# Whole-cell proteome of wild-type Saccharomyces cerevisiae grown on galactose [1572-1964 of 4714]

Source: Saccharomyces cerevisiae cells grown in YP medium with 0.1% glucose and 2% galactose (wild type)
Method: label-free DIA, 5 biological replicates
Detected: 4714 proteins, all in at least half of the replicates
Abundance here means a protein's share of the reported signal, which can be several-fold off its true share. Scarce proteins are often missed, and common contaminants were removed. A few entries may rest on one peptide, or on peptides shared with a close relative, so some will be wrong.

rank	gene	name	share (ppm)	found in
1572	TY1A-DR2/TY1B-MR1	Transposon Ty1-DR2 Gag polyprotein	63	5/5
1573	GEA2	ARF guanine-nucleotide exchange factor 2	63	5/5
1574	ERV41	ER-derived vesicles protein ERV41	63	5/5
1575	RPB8	DNA-directed RNA polymerases I, II, and III subunit RPABC3	63	5/5
1576	RPB7	DNA-directed RNA polymerase II subunit RPB7	63	5/5
1577	HIS2	Histidinol-phosphatase	63	5/5
1578	MSH2	DNA mismatch repair protein MSH2	63	5/5
1579	YIP4	Protein YIP4	63	5/5
1580	MET12	Methylenetetrahydrofolate reductase 1	63	5/5
1581	SKI3	Superkiller protein 3	63	5/5
1582	FCY1	Cytosine deaminase	63	5/5
1583	YLR225C	Uncharacterized SVF1-like protein YLR225C	63	5/5
1584	SEG1	Eisosome protein SEG1	63	5/5
1585	YHR127W	Uncharacterized protein YHR127W	62	5/5
1586	CWH41	Mannosyl-oligosaccharide glucosidase	62	5/5
1587	EPS1	ER-retained PMA1-suppressing protein 1	62	5/5
1588	VRG4	GDP-mannose transporter 1	62	5/5
1589	DIM1	Dimethyladenosine transferase	62	5/5
1590	AAH1	Adenine deaminase	62	5/5
1591	CDC25	Cell division control protein 25	62	5/5
1592	ATG27	Autophagy-related protein 27	62	5/5
1593	SLY1	Protein SLY1	62	5/5
1594	MSF1	Phenylalanine--tRNA ligase, mitochondrial	62	5/5
1595	GIN4	Serine/threonine-protein kinase GIN4	62	5/5
1596	RQC2	Ribosome quality control complex subunit 2	62	5/5
1597	CSL4	Exosome complex component CSL4	62	5/5
1598	MAK16	Protein MAK16	62	5/5
1599	UTP22	U3 small nucleolar RNA-associated protein 22	61	5/5
1600	RSM28	Small ribosomal subunit protein mS46	61	5/5
1601	OSH6	Oxysterol-binding protein homolog 6	61	5/5
1602	SFH1	Chromatin structure-remodeling complex subunit SFH1	61	5/5
1603	UBP3	Ubiquitin carboxyl-terminal hydrolase 3	61	5/5
1604	GTR1	GTP-binding protein GTR1	61	5/5
1605	AIM7	Protein AIM7	61	5/5
1606	MPD1	Protein disulfide-isomerase MPD1	61	5/5
1607	TY1B-OL	Transposon Ty1-OL Gag-Pol polyprotein	61	5/5
1608	AKR1	Palmitoyltransferase AKR1	61	5/5
1609	TMA108	Protein TMA108	61	5/5
1610	LCB4	Sphingoid long chain base kinase 4	61	5/5
1611	UBA4	Adenylyltransferase and sulfurtransferase UBA4	61	5/5
1612	YHR054C/RSC30	Uncharacterized protein YHR054C	61	5/5
1613	DRS2	Phospholipid-transporting ATPase DRS2	61	5/5
1614	RFA2	Replication factor A protein 2	61	5/5
1615	ABF1	ARS-binding factor 1	61	5/5
1616	EUG1	Protein disulfide-isomerase EUG1	61	5/5
1617	GCD1	Translation initiation factor eIF2B subunit gamma	61	5/5
1618	THI20	Hydroxymethylpyrimidine/phosphomethylpyrimidine kinase THI20	61	5/5
1619	POS5	NADH kinase POS5, mitochondrial	61	5/5
1620	YPI1	Type 1 phosphatases regulator YPI1	61	5/5
1621	LIP5	Lipoyl synthase, mitochondrial	60	5/5
1622	GUT1	Glycerol kinase	60	5/5
1623	PRI1	DNA primase small subunit	60	5/5
1624	SDH5	Succinate dehydrogenase assembly factor 2, mitochondrial	60	5/5
1625	YML079W	Uncharacterized protein YML079W	60	5/5
1626	PSE1	Importin subunit beta-3	60	5/5
1627	RPB9	DNA-directed RNA polymerase II subunit RPB9	60	5/5
1628	SHY1	Cytochrome oxidase assembly protein SHY1	60	5/5
1629	AFG1	Protein AFG1	60	5/5
1630	SAM50	Sorting assembly machinery 50 kDa subunit	60	5/5
1631	TED1	Protein TED1	60	5/5
1632	GCD10	tRNA (adenine(58)-N(1))-methyltransferase non-catalytic subunit TRM6	60	5/5
1633	COX26	Cytochrome c oxidase subunit 26, mitochondrial	59	5/5
1634	DRE2	Fe-S cluster assembly protein DRE2	59	5/5
1635	CNS1	Hsp70/Hsp90 co-chaperone CNS1	59	5/5
1636	ABD1	mRNA cap guanine-N(7) methyltransferase	59	5/5
1637	CHO2	Phosphatidylethanolamine N-methyltransferase	59	5/5
1638	GAS3	Probable 1,3-beta-glucanosyltransferase GAS3	59	5/5
1639	PUF4	Pumilio homology domain family member 4	59	5/5
1640	CTF4	DNA polymerase alpha-binding protein	59	5/5
1641	AIM18	Altered inheritance of mitochondria protein 18, mitochondrial	59	5/5
1642	MCM3	DNA replication licensing factor MCM3	59	5/5
1643	VAM10	Vacuolar morphogenesis protein 10	59	5/5
1644	OXA1	Mitochondrial inner membrane protein OXA1	59	5/5
1645	PHO8	Repressible alkaline phosphatase	59	5/5
1646	ADI1	Acireductone dioxygenase	59	5/5
1647	MGM1	Dynamin-like GTPase MGM1, mitochondrial	59	5/5
1648	YPD1	Phosphorelay intermediate protein YPD1	59	5/5
1649	GRH1	GRASP65 homolog protein 1	59	5/5
1650	MRD1	Multiple RNA-binding domain-containing protein 1	59	5/5
1651	SVP26	Protein SVP26	59	5/5
1652	MRP17	Small ribosomal subunit protein bS6m	58	5/5
1653	RPS21B	Small ribosomal subunit protein eS21B	58	5/5
1654	CAF16	CCR4-associated factor 16	58	5/5
1655	MXR1	Peptide methionine sulfoxide reductase	58	5/5
1656	FRE1	Ferric/cupric reductase transmembrane component 1	58	5/5
1657	SLM1	Phosphatidylinositol 4,5-bisphosphate-binding protein SLM1	58	5/5
1658	HDA3	HDA1 complex subunit 3	58	5/5
1659	ISW1	ISWI chromatin-remodeling complex ATPase ISW1	58	5/5
1660	ALG12	Dol-P-Man:Man(7)GlcNAc(2)-PP-Dol alpha-1,6-mannosyltransferase	58	5/5
1661	CKI1	Choline kinase	58	5/5
1662	MBA1	Inner membrane mitoribosome receptor MBA1, mitochondrial	58	5/5
1663	RPN12	26S proteasome regulatory subunit RPN12	58	5/5
1664	NMD2	Nonsense-mediated mRNA decay protein 2	58	5/5
1665	RCL1	rRNA processing protein RCL1	58	5/5
1666	CWP1	Cell wall protein CWP1	58	5/5
1667	VCX1	Vacuolar calcium ion transporter	58	5/5
1668	MRPL49	Large ribosomal subunit protein bL21m	58	5/5
1669	RMT2	Protein arginine N-methyltransferase 2	58	5/5
1670	CET1	mRNA-capping enzyme subunit beta	58	5/5
1671	FSH3	Family of serine hydrolases 3	57	5/5
1672	TOH1	Probable circularly permuted 1,3-beta-glucanase YJL171C	57	5/5
1673	ETT1	Enhancer of translation termination 1	57	5/5
1674	EMC2	ER membrane protein complex subunit 2	57	5/5
1675	TYW1	S-adenosyl-L-methionine-dependent tRNA 4-demethylwyosine synthase	57	5/5
1676	RPS9B	Small ribosomal subunit protein uS4B	57	5/5
1677	PCC1	EKC/KEOPS complex subunit PCC1	57	5/5
1678	MHR1	Large ribosomal subunit protein mL67	57	5/5
1679	YIL108W	Putative zinc metalloproteinase YIL108W	57	5/5
1680	HCA4	ATP-dependent RNA helicase HCA4	57	5/5
1681	SPC3	Signal peptidase complex subunit 3	57	5/5
1682	SLT2	Mitogen-activated protein kinase SLT2/MPK1	57	5/5
1683	ARO7	Chorismate mutase	57	5/5
1684	PBS2	MAP kinase kinase PBS2	56	5/5
1685	PHO3	Constitutive acid phosphatase	56	5/5
1686	TAF12	SAGA complex/transcription factor TFIID complex subunit TAF12	56	5/5
1687	PIC2	Mitochondrial phosphate carrier protein 2	56	5/5
1688	TOM71	Protein TOM71	56	5/5
1689	RTT106	Histone chaperone RTT106	56	5/5
1690	SGV1	Serine/threonine-protein kinase BUR1	56	5/5
1691	NOP16	Nucleolar protein 16	56	5/5
1692	NUS1	Dehydrodolichyl diphosphate synthase complex subunit NUS1	56	5/5
1693	NAN1	NET1-associated nuclear protein 1	56	5/5
1694	BUD21	U3 small nucleolar RNA-associated protein 16	56	5/5
1695	ERG24	Delta(14)-sterol reductase ERG24	56	5/5
1696	IQG1	Ras GTPase-activating-like protein IQG1	56	5/5
1697	RSR1	Ras-related protein RSR1	56	5/5
1698	NUP133	Nucleoporin NUP133	56	5/5
1699	LCP5	U3 small nucleolar ribonucleoprotein protein LCP5	56	5/5
1700	RRS1	Regulator of ribosome biosynthesis	56	5/5
1701	BFR2	Protein BFR2	56	5/5
1702	TRP4	Anthranilate phosphoribosyltransferase	56	5/5
1703	IPI3	Pre-rRNA-processing protein IPI3	56	5/5
1704	RGD2	Rho-GTPase-activating protein RGD2	55	5/5
1705	CDC73	Cell division control protein 73	55	5/5
1706	UTP21	U3 small nucleolar RNA-associated protein 21	55	5/5
1707	YLR361C-A	Uncharacterized protein YLR361C-A	55	5/5
1708	YJL068C	S-formylglutathione hydrolase	55	5/5
1709	OCH1	Initiation-specific alpha-1,6-mannosyltransferase	55	5/5
1710	NMA1	Nicotinamide/nicotinic acid mononucleotide adenylyltransferase 1	55	5/5
1711	MCY1	Putative mitochondrial cysteine synthase	55	5/5
1712	YDR381C-A	Uncharacterized mitochondrial outer membrane protein YDR381C-A	55	5/5
1713	YKL091C	CRAL-TRIO domain-containing protein YKL091C	55	5/5
1714	COQ6	Ubiquinone biosynthesis monooxygenase COQ6, mitochondrial	55	5/5
1715	FPR2	Peptidyl-prolyl cis-trans isomerase FPR2	55	5/5
1716	RPL21B	Large ribosomal subunit protein eL21B	55	5/5
1717	RPO31	DNA-directed RNA polymerase III subunit RPC1	55	5/5
1718	CSR1	Phosphatidylinositol transfer protein CSR1	55	5/5
1719	MCM2/MCM5	DNA replication licensing factor MCM2	55	5/5
1720	FMP45	SUR7 family protein FMP45	55	5/5
1721	REI1	Cytoplasmic 60S subunit biogenesis factor REI1	55	5/5
1722	NYV1	Vacuolar v-SNARE NYV1	55	5/5
1723	TRX3	Thioredoxin-3, mitochondrial	55	5/5
1724	SHE2	SWI5-dependent HO expression protein 2	54	5/5
1725	BNA5	Kynureninase	54	5/5
1726	SER2	Phosphoserine phosphatase	54	5/5
1727	MCD4	GPI ethanolamine phosphate transferase 1	54	5/5
1728	ASF1	Histone chaperone ASF1	54	5/5
1729	NDC1	Nucleoporin NDC1	54	5/5
1730	RSA4	Ribosome assembly protein 4	54	5/5
1731	UBX7	UBX domain-containing protein 7	54	5/5
1732	SMD1	Small nuclear ribonucleoprotein Sm D1	54	5/5
1733	ALG6	Dolichyl pyrophosphate Man9GlcNAc2 alpha-1,3-glucosyltransferase	54	5/5
1734	MNN1	Alpha-1,3-mannosyltransferase MNN1	54	5/5
1735	DAS2	Putative uridine kinase DAS2	54	5/5
1736	GDB1	Glycogen debranching enzyme	54	5/5
1737	UPF3	Nonsense-mediated mRNA decay protein 3	54	5/5
1738	MRPL23	Large ribosomal subunit protein uL13m	54	5/5
1739	YOR289W	Uncharacterized protein YOR289W	54	5/5
1740	PCF11	Protein PCF11	54	5/5
1741	RCN2	Regulator of calcineurin 2	54	5/5
1742	ICL1	Isocitrate lyase	54	5/5
1743	HSM3	DNA mismatch repair protein HSM3	54	5/5
1744	TMA16	Translation machinery-associated protein 16	54	5/5
1745	IRC22	Increased recombination centers protein 22	54	5/5
1746	RNT1	Ribonuclease 3	54	5/5
1747	FBP26	Fructose-2,6-bisphosphatase	54	5/5
1748	YGR017W	Uncharacterized protein YGR017W	54	5/5
1749	PBR1	Uncharacterized oxidoreductase YNL181W	54	5/5
1750	NUP159	Nucleoporin NUP159	54	5/5
1751	PHO11/PHO12	Acid phosphatase PHO11	54	5/5
1752	RFC4	Replication factor C subunit 4	54	5/5
1753	SOF1	Protein SOF1	54	5/5
1754	XKS1	Xylulose kinase	53	5/5
1755	ESF2	Pre-rRNA-processing protein ESF2	53	5/5
1756	RME1	Zinc finger protein RME1	53	5/5
1757	YLR287C	Uncharacterized protein YLR287C	53	5/5
1758	RBK1	Ribokinase	53	5/5
1759	CKB2	Casein kinase II subunit beta'	53	5/5
1760	NNR2	ATP-dependent (S)-NAD(P)H-hydrate dehydratase	53	5/5
1761	PMC1	Calcium-transporting ATPase 2	53	5/5
1762	FRE7	Ferric/cupric reductase transmembrane component 7	53	5/5
1763	UME1	Transcriptional regulatory protein UME1	53	5/5
1764	RPB11	DNA-directed RNA polymerase II subunit RPB11	53	5/5
1765	SNO1	Pyridoxal 5'-phosphate synthase subunit SNO1	53	5/5
1766	TAF5	SAGA complex/transcription factor TFIID complex subunit TAF5	53	5/5
1767	MNN4	Mannosyltransferase regulator 4	53	5/5
1768	APN1	Apurinic-apyrimidinic endonuclease 1	53	5/5
1769	RAD27	Flap endonuclease 1	53	5/5
1770	PAM18	Mitochondrial import inner membrane translocase subunit TIM14	53	5/5
1771	CAF40	Protein CAF40	53	5/5
1772	RDL1	Thiosulfate:glutathione sulfurtransferase	53	5/5
1773	TSC3	Serine palmitoyltransferase-regulating protein TSC3	53	5/5
1774	FMP30	N-acyl-phosphatidylethanolamine-hydrolyzing phospholipase D, mitochondrial	53	5/5
1775	RFC1	Replication factor C subunit 1	53	5/5
1776	AIM14	Probable metalloreductase AIM14	53	5/5
1777	UTR1	NAD(+) kinase	53	5/5
1778	UTP18	U3 small nucleolar RNA-associated protein 18	53	5/5
1779	RRP45	Exosome complex component RRP45	53	5/5
1780	BUG1	Binder of USO1 and GRH1 protein 1	52	5/5
1781	MCM4	DNA replication licensing factor MCM4	52	5/5
1782	NTE1	Lysophospholipase NTE1	52	5/5
1783	PMU1	Probable phosphoglycerate mutase PMU1	52	5/5
1784	MUP1	High-affinity methionine permease	52	5/5
1785	NSG1	Protein NSG1	52	5/5
1786	JEM1	DnaJ-like chaperone JEM1	52	5/5
1787	TRM10	tRNA (guanine(9)-N1)-methyltransferase	52	5/5
1788	SNF7	Vacuolar-sorting protein SNF7	52	5/5
1789	PRP19	Pre-mRNA-processing factor 19	52	5/5
1790	HBS1	Elongation factor 1 alpha-like protein	52	5/5
1791	COA6	Cytochrome c oxidase assembly factor 6	52	5/5
1792	NOC3	Nucleolar complex-associated protein 3	52	5/5
1793	GNA1	Glucosamine 6-phosphate N-acetyltransferase	52	5/5
1794	VOA1	V0 assembly protein 1	52	5/5
1795	KKQ8	Probable serine/threonine-protein kinase KKQ8	52	5/5
1796	VHT1	Vitamin H transporter	52	5/5
1797	ZNG1	Zinc-regulated GTPase metalloprotein activator 1	52	5/5
1798	LIP1	Ceramide synthase subunit LIP1	52	5/5
1799	UFD1	Ubiquitin fusion degradation protein 1	52	5/5
1800	BPT1	Bile pigment transporter 1	52	5/5
1801	RAI1	Decapping nuclease RAI1	52	5/5
1802	GSY1/GSY2	Glycogen [starch] synthase isoform 1	52	5/5
1803	PEP1	Vacuolar protein sorting/targeting protein VPS10	52	5/5
1804	SCO1	Protein SCO1, mitochondrial	52	5/5
1805	ENV10	SRP-independent targeting protein 2	52	5/5
1806	YDR391C	Uncharacterized protein YDR391C	52	5/5
1807	PAC10	Prefoldin subunit 3	52	5/5
1808	RRP9	Ribosomal RNA-processing protein 9	52	5/5
1809	SMD2	Small nuclear ribonucleoprotein Sm D2	51	5/5
1810	MCM6	DNA replication licensing factor MCM6	51	5/5
1811	YPT32	GTP-binding protein YPT32/YPT11	51	5/5
1812	YPL247C	WD repeat-containing protein YPL247C	51	5/5
1813	PTC7	Protein phosphatase 2C homolog 7, mitochondrial	51	5/5
1814	SVL3	Styryl dye vacuolar localization protein 3	51	5/5
1815	HIF1	HAT1-interacting factor 1	51	5/5
1816	RRP7	Ribosomal RNA-processing protein 7	51	5/5
1817	YHR033W	Uncharacterized protein YHR033W	51	5/5
1818	YER152C	Uncharacterized protein YER152C	51	5/5
1819	DOM34	Protein DOM34	51	5/5
1820	UTP23	rRNA-processing protein UTP23	51	5/5
1821	UBX5	UBX domain-containing protein 5	51	5/5
1822	RFC5	Replication factor C subunit 5	51	5/5
1823	POC4	Proteasome chaperone 4	51	5/5
1824	MSY1	Tyrosine--tRNA ligase, mitochondrial	51	5/5
1825	PHO4	Phosphate system positive regulatory protein PHO4	51	5/5
1826	MRP2	Small ribosomal subunit protein uS14m	51	5/5
1827	TPO3	Polyamine transporter 3	51	5/5
1828	TBF1	Protein TBF1	51	5/5
1829	MCM7	DNA replication licensing factor MCM7	51	5/5
1830	SOL1	6-phosphogluconolactonase-like protein 1	51	5/5
1831	SWH1	Oxysterol-binding protein homolog 1	51	5/5
1832	NMT1	Glycylpeptide N-tetradecanoyltransferase	50	5/5
1833	GIM5	Prefoldin subunit 5	50	5/5
1834	MRPL15	Large ribosomal subunit protein mL57	50	5/5
1835	BAR1	Barrierpepsin	50	5/5
1836	BCH1	Protein BCH1	50	5/5
1837	FKH1	Fork head protein homolog 1	50	5/5
1838	RSC4	Chromatin structure-remodeling complex subunit RSC4	50	5/5
1839	EFR3	Protein EFR3	50	5/5
1840	NUP1	Nucleoporin NUP1	50	5/5
1841	PAM1/SVL3	Protein PAM1	50	5/5
1842	GCV2	Glycine dehydrogenase (decarboxylating), mitochondrial	50	5/5
1843	MSC3	Meiotic sister-chromatid recombination protein 3	50	5/5
1844	DIC1	Mitochondrial dicarboxylate transporter	50	5/5
1845	MRS1	Mitochondrial RNA-splicing protein MRS1	50	5/5
1846	UTP6	U3 small nucleolar RNA-associated protein 6	50	5/5
1847	ATP16	ATP synthase subunit delta, mitochondrial	50	5/5
1848	DSD1	D-serine dehydratase	50	5/5
1849	RNQ1	[PIN+] prion protein RNQ1	50	5/5
1850	NOT5	General negative regulator of transcription subunit 5	50	5/5
1851	EMP70	Transmembrane 9 superfamily member 1	50	5/5
1852	RSM26	Small ribosomal subunit protein mS42	50	5/5
1853	SEC11	Signal peptidase complex catalytic subunit SEC11	50	5/5
1854	SIW14	Inositol diphosphatase SIW14	50	5/5
1855	AI1	Putative COX1/OXI3 intron 1 protein	50	5/5
1856	STE23	A-factor-processing enzyme	50	5/5
1857	AIM2	Protein AIM2	50	5/5
1858	CMC2	COX assembly mitochondrial protein 2	50	5/5
1859	PDX1	Pyruvate dehydrogenase complex protein X component, mitochondrial	50	5/5
1860	YDR476C	Uncharacterized protein YDR476C	50	5/5
1861	NUP82	Nucleoporin NUP82	50	5/5
1862	MRPL51	Large ribosomal subunit protein mL43	50	5/5
1863	INP53	Polyphosphatidylinositol phosphatase INP53	50	5/5
1864	YGR111W	Uncharacterized protein YGR111W	50	5/5
1865	TSR2	Pre-rRNA-processing protein TSR2	50	5/5
1866	PNP1	Purine nucleoside phosphorylase	49	5/5
1867	YNL035C	Uncharacterized WD repeat-containing protein YNL035C	49	5/5
1868	GRX7	Monothiol glutaredoxin-7	49	5/5
1869	SFT1	Protein transport protein SFT1	49	5/5
1870	TFA1	Transcription initiation factor IIE subunit alpha	49	5/5
1871	YGR021W	Probable transcriptional regulatory protein HAH1	49	5/5
1872	EMW1	Essential for maintenance of the cell wall protein 1	49	3/5
1873	NOC4	Nucleolar complex protein 4	49	5/5
1874	IBA57	Iron-sulfur cluster assembly factor IBA57, mitochondrial	49	5/5
1875	CRZ1	Transcriptional regulator CRZ1	49	5/5
1876	MDV1	Mitochondrial division protein 1	49	5/5
1877	TIM8	Mitochondrial import inner membrane translocase subunit TIM8	49	5/5
1878	HMX1	Heme-binding protein HMX1	49	5/5
1879	OMS1	Methyltransferase OMS1, mitochondrial	49	5/5
1880	RTT10	tRNA (34-2'-O)-methyltransferase regulator RTT10	49	5/5
1881	YGL082W	Uncharacterized protein YGL082W	49	5/5
1882	EXP1	ER export of PMA1 protein 1	49	5/5
1883	YCK3	Casein kinase I homolog 3	49	5/5
1884	GPN3	GPN-loop GTPase 3	49	5/5
1885	ADR1	Regulatory protein ADR1	49	5/5
1886	GCG1	Glutathione-specific gamma-glutamylcyclotransferase	49	5/5
1887	CEX1	Cytoplasmic export protein 1	49	5/5
1888	ISC1	Inositol phosphosphingolipids phospholipase C	49	5/5
1889	MSK1	Lysine--tRNA ligase, mitochondrial	49	5/5
1890	PIS1	CDP-diacylglycerol--inositol 3-phosphatidyltransferase	49	5/5
1891	GFD1	mRNA transport factor GFD1	49	5/5
1892	TRM2	tRNA (uracil(54)-C(5))-methyltransferase	48	5/5
1893	ERV46	ER-derived vesicles protein ERV46	48	5/5
1894	PTH2	Peptidyl-tRNA hydrolase 2	48	5/5
1895	STH1	Nuclear protein STH1/NPS1	48	5/5
1896	TFA2	Transcription initiation factor IIE subunit beta	48	5/5
1897	ADP1	Probable ATP-dependent permease	48	5/5
1898	RRP36	rRNA biogenesis protein RRP36	48	5/5
1899	UBX2	UBX domain-containing protein 2	48	5/5
1900	RPC53	DNA-directed RNA polymerase III subunit RPC4	48	5/5
1901	NBP2	NAP1-binding protein 2	48	5/5
1902	NUP100	Nucleoporin NUP100/NSP100	48	5/5
1903	YPR172W	Pyridoxamine 5'-phosphate oxidase homolog	48	5/5
1904	NSA1	Ribosome biogenesis protein NSA1	48	5/5
1905	SPC2	Signal peptidase complex subunit 2	48	5/5
1906	YNL108C	Uncharacterized protein YNL108C	48	5/5
1907	RSC6	Chromatin structure-remodeling complex protein RSC6	48	5/5
1908	TMA10	Translation machinery-associated protein 10	48	5/5
1909	NPL4	Nuclear protein localization protein 4	48	5/5
1910	NVJ2	Nucleus-vacuole junction protein 2	48	5/5
1911	TUM1	Thiosulfate sulfurtransferase TUM1	48	5/5
1912	MAF1	Repressor of RNA polymerase III transcription MAF1	48	5/5
1913	SMB1	Small nuclear ribonucleoprotein-associated protein B	48	5/5
1914	COQ8	Atypical kinase COQ8, mitochondrial	48	5/5
1915	RRP1	Ribosomal RNA-processing protein 1	48	5/5
1916	YDL012C	Lipid-anchored protein YDL012C	48	5/5
1917	CAB3	Coenzyme A biosynthesis protein 3	48	5/5
1918	APM3	AP-3 complex subunit mu	48	5/5
1919	PSP1	Protein PSP1	48	5/5
1920	SPA2	Protein SPA2	48	5/5
1921	SPE2	S-adenosylmethionine decarboxylase proenzyme	48	5/5
1922	NHP10	Non-histone protein 10	48	5/5
1923	YBR255C-A	Uncharacterized protein YBR255C-A	48	5/5
1924	PIB2	Glutamine sensor PIB2	48	5/5
1925	CAB1	Pantothenate kinase CAB1	48	5/5
1926	EHD3	Small ribosomal subunit protein mS47	48	5/5
1927	ARH1	Probable NADPH:adrenodoxin oxidoreductase, mitochondrial	48	5/5
1928	MRPS18	Small ribosomal subunit protein uS11m	47	5/5
1929	NUP120	Nucleoporin NUP120	47	5/5
1930	YBL028C	UPF0642 protein YBL028C	47	5/5
1931	ECM21	Protein ECM21	47	5/5
1932	BUD6	Bud site selection protein 6	47	5/5
1933	AMS1	Alpha-mannosidase	47	5/5
1934	AKL1/PRK1	Serine/threonine-protein kinase AKL1	47	5/5
1935	PEP3	Vacuolar membrane protein PEP3	47	5/5
1936	VPS9	Vacuolar protein sorting-associated protein 9	47	5/5
1937	DGK1	CTP-dependent diacylglycerol kinase 1	47	5/5
1938	MRX1	MIOREX complex component 1	47	5/5
1939	YBR096W	Probable thioesterase YBR096W	47	5/5
1940	RET1	DNA-directed RNA polymerase III subunit RPC2	47	5/5
1941	PPM1	Leucine carboxyl methyltransferase 1	47	5/5
1942	RRP12	Ribosomal RNA-processing protein 12	47	5/5
1943	NAR1	Cytosolic Fe-S cluster assembly factor NAR1	47	5/5
1944	ECM4	Glutathione S-transferase omega-like 2	47	5/5
1945	ADE8	Phosphoribosylglycinamide formyltransferase	47	5/5
1946	CHO1	CDP-diacylglycerol--serine O-phosphatidyltransferase	47	5/5
1947	GIR2	Protein GIR2	47	5/5
1948	GRX3	Monothiol glutaredoxin-3	47	5/5
1949	TDA3	Putative oxidoreductase TDA3	47	5/5
1950	GTT3	Glutathione transferase 3	47	5/5
1951	PTP3	Tyrosine-protein phosphatase 3	47	5/5
1952	TRM5	tRNA (guanine(37)-N(1))-methyltransferase	47	5/5
1953	HRK1	Serine/threonine-protein kinase HRK1	46	5/5
1954	RXT2	Transcriptional regulatory protein RXT2	46	5/5
1955	YVH1	Tyrosine-protein phosphatase YVH1	46	5/5
1956	CYC8	General transcriptional corepressor CYC8	46	5/5
1957	YLR419W	Putative ATP-dependent RNA helicase YLR419W	46	5/5
1958	CNA1	Serine/threonine-protein phosphatase 2B catalytic subunit A1	46	5/5
1959	MEX67	mRNA export factor MEX67	46	5/5
1960	YER010C	4-hydroxy-4-methyl-2-oxoglutarate aldolase	46	5/5
1961	DIA4	Serine--tRNA ligase, mitochondrial	46	5/5
1962	TAP42	Type 2A phosphatase-associated protein 42	46	5/5
1963	MOT2	General negative regulator of transcription subunit 4	46	5/5
1964	CYC3	Holocytochrome-c synthase	46	5/5